**Gossypium hirsutum LOC107913035, Thioredoxin H-type [A0A1U8K342]**

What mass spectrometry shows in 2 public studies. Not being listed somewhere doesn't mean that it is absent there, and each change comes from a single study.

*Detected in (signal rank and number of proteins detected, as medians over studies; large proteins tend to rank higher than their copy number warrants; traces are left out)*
• mature pollen	no. 94 of 4400 (1 study)
• pollen, binucleate microspore stage	no. 220 of 4500 (1 study)
• anther	no. 390 of 3100 (1 study)
• pollen	no. 300 of 810 (1 study)
• pollen, tetrad stage	no. 1500 of 4400 (1 study)
• pollen, uninucleate microspore stage	no. 1600 of 4400 (1 study)
• leaf	no. 1400 of 3000 (1 study)